## Nuclear pore complex protein Nup88 (mbo) in Drosophila melanogaster

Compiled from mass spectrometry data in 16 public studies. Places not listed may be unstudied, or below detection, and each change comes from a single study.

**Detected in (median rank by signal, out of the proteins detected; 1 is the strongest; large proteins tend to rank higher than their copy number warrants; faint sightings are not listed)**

S2R+ cells — rank 640 of 4200 (1 study)
preblastoderm embryo extract — rank 650 of 2500 (1 study)
testis — rank 1600 of 5700 (1 study)
prepupa — rank 2100 of 6900 (1 study)
midgut — rank 1500 of 2400 (1 study)
larva — rank 2400 of 5000 (1 study)
head — rank 3200 of 5800 (2 studies, 2600 to 3800)

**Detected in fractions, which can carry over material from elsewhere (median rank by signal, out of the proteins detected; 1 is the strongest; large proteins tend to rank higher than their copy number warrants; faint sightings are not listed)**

embryo, nuclear matrix — rank 120 of 1300 (1 study)
embryo, nucleus — rank 270 of 3600 (1 study)
ovarian somatic cells, chromatin — rank 180 of 690 (1 study)
Kc167 cells, nucleus — rank 570 of 3600 (1 study)
L2-4 cells, soluble nuclear extract — rank 740 of 3800 (1 study)
L2-4 cells, chromatin — rank 900 of 3400 (1 study)
S2 cells, lipid droplets — rank 1100 of 4100 (1 study)

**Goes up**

fat body of third instar Drosophila melanogaster larvae; POLγ exonuclease-deficient mtDNA mutator vs tamas wild-type control: 2.2× (n=4)
dissected guts of adult female Drosophila melanogaster; P. entomophila infection (16 h) vs uninfected: 1.6× (n=5)
whole third instar Drosophila melanogaster larvae; POLγ exonuclease-deficient mtDNA mutator vs tamas wild-type control: 1.7× (n=4)

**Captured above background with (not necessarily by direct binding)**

anti-Stwl immunoprecipitates from Drosophila Kc167 cells; Stwl antibody pull-down vs rabbit IgG control pull-down: 16× (n=3)